== Tyrosine phosphorylation in human HBL1 lymphoma cells after 15 min of CSK inhibition ==

HBL1 is an activated B-cell-like diffuse large B-cell lymphoma line that relies on chronic B-cell receptor signalling. Cells were exposed to a 500 nM CSK inhibitor or DMSO for 15 min. CSK phosphorylates the C-terminal inhibitory tyrosine of Src-family kinases such as LYN, HCK and BLK, so blocking it is expected to activate these kinases. Tyrosine-phosphorylated peptides were enriched with an anti-phosphotyrosine antibody.

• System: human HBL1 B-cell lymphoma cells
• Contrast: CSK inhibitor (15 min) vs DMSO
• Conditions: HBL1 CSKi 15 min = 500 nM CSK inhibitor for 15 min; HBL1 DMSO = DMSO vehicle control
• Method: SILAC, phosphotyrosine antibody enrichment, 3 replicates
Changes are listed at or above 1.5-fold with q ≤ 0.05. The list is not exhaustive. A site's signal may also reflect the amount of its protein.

Of 386 tyrosine phosphorylation sites tested, 87 were higher and 52 lower in “HBL1 CSKi 15 min” than in “HBL1 DMSO”.

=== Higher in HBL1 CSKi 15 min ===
symbol	site	accession	protein	factor	same_direction_in	q
CSK	Y184	P41240	Tyrosine-protein kinase CSK	12-fold	2/2	0.0003
ITSN2	Y553	Q9NZM3	Intersectin-2	12-fold	3/3	0.0002
DOK3	Y381	Q7L591	Docking protein 3	9.8-fold	3/3	0.0002
DOK3	Y432	Q7L591	Docking protein 3	9.2-fold	3/3	0.0002
HGS	Y334	O14964	Hepatocyte growth factor-regulated tyrosine kinase substrate	6.8-fold	3/3	0.0002
DOK3	Y208	Q7L591	Docking protein 3	6.4-fold	3/3	0.0002
PTPN22	Y499	Q9Y2R2	Tyrosine-protein phosphatase non-receptor type 22	6-fold	3/3	0.0002
DOK1	Y337	Q99704	Docking protein 1	5.7-fold	3/3	0.0002
CRKL	Y251	P46109	Crk-like protein	5.7-fold	3/3	0.0002
DOK1	Y341	Q99704	Docking protein 1	5.6-fold	2/2	0.002
HGS	Y308	O14964	Hepatocyte growth factor-regulated tyrosine kinase substrate	5.5-fold	3/3	0.0002
AP2B1	Y6	P63010	AP-2 complex subunit beta	4.6-fold	3/3	0.005
DOK3	Y398	Q7L591	Docking protein 3	4.3-fold	3/3	0.0002
DOK1	Y409	Q99704	Docking protein 1	4.3-fold	3/3	0.0002
PAG1	Y341	Q9NWQ8	Phosphoprotein associated with glycosphingolipid-enriched microdomains 1	4.2-fold	3/3	0.0002
GAREM1	Y74	Q9H706	GRB2-associated and regulator of MAPK protein 1	4.1-fold	3/3	0.0003
GAREM1	Y453	Q9H706	GRB2-associated and regulator of MAPK protein 1	4.1-fold	2/2	0.0009
STAM2	Y192	O75886	Signal transducing adapter molecule 2	4.1-fold	3/3	0.0003
NCK1	Y112	P16333	SH2/SH3 adapter protein NCK1	4.1-fold	3/3	0.008
DOK1	Y315	Q99704	Docking protein 1	4.1-fold	2/2	0.0008
DOK1	Y296	Q99704	Docking protein 1	4-fold	3/3	0.0007
DOK1	Y377	Q99704	Docking protein 1	4-fold	3/3	0.0006
PAG1	Y163	Q9NWQ8	Phosphoprotein associated with glycosphingolipid-enriched microdomains 1	3.9-fold	3/3	0.0003
PAG1	Y227	Q9NWQ8	Phosphoprotein associated with glycosphingolipid-enriched microdomains 1	3.8-fold	3/3	0.0002
STAM	Y384	Q92783	Signal transducing adapter molecule 1	3.6-fold	3/3	0.0002
STAM	Y381	Q92783	Signal transducing adapter molecule 1	3.6-fold	2/2	0.01
SIT1	Y127	Q9Y3P8	Signaling threshold-regulating transmembrane adapter 1	3.4-fold	3/3	0.0002
BLK	Y107	P51451	Tyrosine-protein kinase Blk	3.3-fold	3/3	0.0003
HVCN1	Y35	Q96D96	Voltage-gated hydrogen channel 1	3.2-fold	3/3	0.0002
TEC	Y519	P42680	Tyrosine-protein kinase Tec	3.1-fold	3/3	0.0002
PAG1	Y417	Q9NWQ8	Phosphoprotein associated with glycosphingolipid-enriched microdomains 1	3.1-fold	3/3	0.0002
LMO7	Y185	Q8WWI1	LIM domain only protein 7	3-fold	3/3	0.0002
CD22	Y796	P20273	B-cell receptor CD22	3-fold	3/3	0.002
PTPN18	Y389	Q99952	Tyrosine-protein phosphatase non-receptor type 18	2.9-fold	3/3	0.0003
PAG1	Y317	Q9NWQ8	Phosphoprotein associated with glycosphingolipid-enriched microdomains 1	2.8-fold	3/3	0.0004
ARAP2	Y473	Q8WZ64	Arf-GAP with Rho-GAP domain, ANK repeat and PH domain-containing protein 2	2.8-fold	2/2	0.004
DOK1	Y398	Q99704	Docking protein 1	2.8-fold	3/3	0.0003
HGS	Y132	O14964	Hepatocyte growth factor-regulated tyrosine kinase substrate	2.8-fold	2/2	0.008
SHC1	Y427	P29353	SHC-transforming protein 1	2.7-fold	3/3	0.0004
LAX1	Y345	Q8IWV1	Lymphocyte transmembrane adapter 1	2.7-fold	3/3	0.0003
TOM1L2	Y404	Q6ZVM7	TOM1-like protein 2	2.6-fold	3/3	0.008
LNPEP	Y70	Q9UIQ6	Leucyl-cystinyl aminopeptidase	2.6-fold	3/3	0.0003
STAM	Y198	Q92783	Signal transducing adapter molecule 1	2.6-fold	3/3	0.01
ARAP2	Y77	Q8WZ64	Arf-GAP with Rho-GAP domain, ANK repeat and PH domain-containing protein 2	2.5-fold	3/3	0.0003
TRIM28	Y458	Q13263	Transcription intermediary factor 1-beta	2.5-fold	2/2	0.01
PTPN6	Y536	P29350	Tyrosine-protein phosphatase non-receptor type 6	2.5-fold	3/3	0.0003
ITSN2	Y968	Q9NZM3	Intersectin-2	2.5-fold	3/3	0.0003
SORL1	Y2177	Q92673	Sortilin-related receptor	2.5-fold	3/3	0.0003
GCSAM	Y107	Q8N6F7	Germinal center-associated signaling and motility protein	2.4-fold	3/3	0.0003
MPZL1	Y263	O95297	Myelin protein zero-like protein 1	2.4-fold	3/3	0.0004
PAG1	Y359	Q9NWQ8	Phosphoprotein associated with glycosphingolipid-enriched microdomains 1	2.4-fold	3/3	0.0004
GOLGA5	Y54	Q8TBA6	Golgin subfamily A member 5	2.4-fold	3/3	0.0008
RPL7	Y155	P18124	Large ribosomal subunit protein uL30	2.2-fold	2/2	0.02
HCLS1	Y140	P14317	Hematopoietic lineage cell-specific protein	2.2-fold	2/2	0.01
PARD3	Y1080	Q8TEW0	Partitioning defective 3 homolog	2.2-fold	3/3	0.0004
CBL	Y674	P22681	E3 ubiquitin-protein ligase CBL	2.2-fold	3/3	0.0005
CBL/CBLB	Y371	P22681	E3 ubiquitin-protein ligase CBL	2.1-fold	3/3	0.0006
TOM1	Y386	O60784	Target of Myb1 membrane trafficking protein	2.1-fold	3/3	0.001
LAX1	Y93	Q8IWV1	Lymphocyte transmembrane adapter 1	2-fold	3/3	0.0006
PARD3	Y1127	Q8TEW0	Partitioning defective 3 homolog	2-fold	3/3	0.02
LAX1	Y373	Q8IWV1	Lymphocyte transmembrane adapter 1	2-fold	3/3	0.0006
SYK	Y630	P43405	Tyrosine-protein kinase SYK	2-fold	3/3	0.0006
INPPL1	Y986	O15357	Phosphatidylinositol 3,4,5-trisphosphate 5-phosphatase 2	2-fold	3/3	0.004
PTTG1IP	Y174	P53801	Pituitary tumor-transforming gene 1 protein-interacting protein	2-fold	3/3	0.0009
RPS7	Y177	P62081	Small ribosomal subunit protein eS7	1.9-fold	2/2	0.02
INPP5D	Y915	Q92835	Phosphatidylinositol 3,4,5-trisphosphate 5-phosphatase 1	1.8-fold	2/2	0.01
SLAMF6	Y285	Q96DU3	SLAM family member 6	1.8-fold	2/2	0.007
HSP90AA1	Y492	P07900	Heat shock protein HSP 90-alpha	1.8-fold	2/2	0.04
H4C1	Y89	P62805	Histone H4	1.8-fold	3/3	0.01
MPZL1	Y241	O95297	Myelin protein zero-like protein 1	1.8-fold	3/3	0.002
DOK1	Y362	Q99704	Docking protein 1	1.7-fold	3/3	0.006
HVCN1	Y42	Q96D96	Voltage-gated hydrogen channel 1	1.7-fold	3/3	0.006
CCDC50	Y144	Q8IVM0	Coiled-coil domain-containing protein 50	1.7-fold	2/2	0.02
PRKCD	Y334	Q05655	Protein kinase C delta type	1.7-fold	2/2	0.01
BLK	Y389	P51451	Tyrosine-protein kinase Blk	1.6-fold	3/3	0.005
HCLS1	Y222	P14317	Hematopoietic lineage cell-specific protein	1.6-fold	3/3	0.007
LAMTOR1	Y40	Q6IAA8	Ragulator complex protein LAMTOR1	1.6-fold	2/2	0.01
PAG1	Y181	Q9NWQ8	Phosphoprotein associated with glycosphingolipid-enriched microdomains 1	1.6-fold	3/3	0.02
PTPN11	Y580	Q06124	Tyrosine-protein phosphatase non-receptor type 11	1.6-fold	3/3	0.002
SYK	Y631	P43405	Tyrosine-protein kinase SYK	1.6-fold	2/2	0.01
RBM14	Y114	Q96PK6	RNA-binding protein 14	1.6-fold	3/3	0.01
ANXA2	Y238	P07355	Annexin A2	1.6-fold	3/3	0.02
PIK3R3	Y199	Q92569	Phosphatidylinositol 3-kinase regulatory subunit gamma	1.6-fold	3/3	0.01
GAB1	Y659	Q13480	GRB2-associated-binding protein 1	1.6-fold	3/3	0.004
SLAMF6	Y309	Q96DU3	SLAM family member 6	1.6-fold	3/3	0.003
NCK1	Y105	P16333	SH2/SH3 adapter protein NCK1	1.5-fold	3/3	0.003
NDUFAF1	Y92	Q9Y375	Complex I intermediate-associated protein 30, mitochondrial	1.5-fold	2/2	0.03

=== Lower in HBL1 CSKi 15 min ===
gene_name	residue	protein_id	protein_name	factor	same_direction_in	q
HCK	Y522	P08631	Tyrosine-protein kinase HCK	4.9-fold	3/3	0.0003
PIK3AP1	Y419	Q6ZUJ8	Phosphoinositide 3-kinase adapter protein 1	3.3-fold	3/3	0.002
STAT6	Y641	P42226	Signal transducer and activator of transcription 6	3.2-fold	3/3	0.0003
LYN	Y508	P07948	Tyrosine-protein kinase Lyn	3.2-fold	3/3	0.0004
MAPK12	Y185	P53778	Mitogen-activated protein kinase 12	2.5-fold	3/3	0.0005
ACTB/ACTG1/POTEE	Y218	P60709	Actin, cytoplasmic 1	2.5-fold	2/2	0.01
SPTAN1	Y1176	Q13813	Spectrin alpha chain, non-erythrocytic 1	2.3-fold	3/3	0.001
PLCG2	Y936	P16885	1-phosphatidylinositol 4,5-bisphosphate phosphodiesterase gamma-2	2.3-fold	3/3	0.04
EPHB1	Y582	P54762	Ephrin type-B receptor 1	2.2-fold	3/3	0.02
PI4KA	Y1154	P42356	Phosphatidylinositol 4-kinase alpha	2.2-fold	2/2	0.01
CFL1	Y68	P23528	Cofilin-1	2.1-fold	3/3	0.002
MX1	Y129	P20591	Interferon-induced GTP-binding protein Mx1	2-fold	2/2	0.02
CD79A	Y188	P11912	B-cell antigen receptor complex-associated protein alpha chain	2-fold	2/2	0.02
LYN	Y316	P07948	Tyrosine-protein kinase Lyn	2-fold	3/3	0.007
ESYT1	Y822	Q9BSJ8	Extended synaptotagmin-1	2-fold	3/3	0.001
PLCG2	Y858	P16885	1-phosphatidylinositol 4,5-bisphosphate phosphodiesterase gamma-2	2-fold	2/2	0.02
RPS9	Y35	P46781	Small ribosomal subunit protein uS4	1.9-fold	2/2	0.008
RPL4	Y264	P36578	Large ribosomal subunit protein uL4	1.9-fold	3/3	0.001
STAT1	Y701	P42224	Signal transducer and activator of transcription 1-alpha/beta	1.9-fold	3/3	0.001
LAT2	Y136	Q9GZY6	Linker for activation of T-cells family member 2	1.8-fold	3/3	0.003
PLCG2	Y1217	P16885	1-phosphatidylinositol 4,5-bisphosphate phosphodiesterase gamma-2	1.8-fold	3/3	0.002
PRKCD	Y374	Q05655	Protein kinase C delta type	1.8-fold	3/3	0.003
LYN	Y473	P07948	Tyrosine-protein kinase Lyn	1.8-fold	2/2	0.01
MAPK3	Y204	P27361	Mitogen-activated protein kinase 3	1.8-fold	3/3	0.002
LAT2	Y118	Q9GZY6	Linker for activation of T-cells family member 2	1.8-fold	3/3	0.004
LDHB	Y240	P07195	L-lactate dehydrogenase B chain	1.8-fold	3/3	0.002
CD79B	Y207	P40259	B-cell antigen receptor complex-associated protein beta chain	1.8-fold	3/3	0.002
MCTS1	Y124	Q9ULC4	Malignant T-cell-amplified sequence 1	1.8-fold	3/3	0.01
PIK3AP1	Y570	Q6ZUJ8	Phosphoinositide 3-kinase adapter protein 1	1.8-fold	3/3	0.002
PSMD14	Y32	O00487	26S proteasome non-ATPase regulatory subunit 14	1.8-fold	2/2	0.03
PKM	Y370	P14618	Pyruvate kinase PKM	1.7-fold	2/2	0.02
RPS10	Y12	P46783	Small ribosomal subunit protein eS10	1.7-fold	3/3	0.003
ERBIN	Y884	Q96RT1	Erbin	1.7-fold	3/3	0.003
SLC2A5	Y485	P22732	Solute carrier family 2, facilitated glucose transporter member 5	1.7-fold	3/3	0.007
BLK	Y187	P51451	Tyrosine-protein kinase Blk	1.7-fold	3/3	0.005
MAPK1	Y187	P28482	Mitogen-activated protein kinase 1	1.7-fold	3/3	0.003
KAT2B	Y729	Q92831	Histone acetyltransferase KAT2B	1.7-fold	3/3	0.004
LYN	Y193	P07948	Tyrosine-protein kinase Lyn	1.7-fold	3/3	0.006
SH2D3C	Y495	Q8N5H7	SH2 domain-containing protein 3C	1.6-fold	3/3	0.004
PKM	Y105	P14618	Pyruvate kinase PKM	1.6-fold	3/3	0.005
RPL35A	Y34	P18077	Large ribosomal subunit protein eL33	1.6-fold	2/2	0.04
CD19	Y500	P15391	B-lymphocyte antigen CD19	1.6-fold	3/3	0.01
TAGLN2	Y8	P37802	Transgelin-2	1.6-fold	3/3	0.01
ADGRG6	Y1172	Q86SQ4	Adhesion G-protein coupled receptor G6	1.5-fold	2/2	0.03
ACTB/ACTG1	Y294	P60709	Actin, cytoplasmic 1	1.5-fold	3/3	0.03
RPS13	Y38	P62277	Small ribosomal subunit protein uS15	1.5-fold	3/3	0.03
FRK	Y497	P42685	Tyrosine-protein kinase FRK	1.5-fold	3/3	0.006
LYN	Y194	P07948	Tyrosine-protein kinase Lyn	1.5-fold	2/2	0.04
RFTN1	Y122	Q14699	Raftlin	1.5-fold	3/3	0.01
OCIAD1	Y199	Q9NX40	OCIA domain-containing protein 1	1.5-fold	3/3	0.05
NFKB1	Y240	P19838	Nuclear factor NF-kappa-B p105 subunit	1.5-fold	2/2	0.03
SND1	Y109	Q7KZF4	Staphylococcal nuclease domain-containing protein 1	1.5-fold	3/3	0.007

The inhibitory tail sites HCK Y522 and LYN Y508 drop. At the same time, several sites on DOK1, DOK3 and the CSK-anchoring adaptor PAG1 rise. CSK Y184 itself is among the largest increases.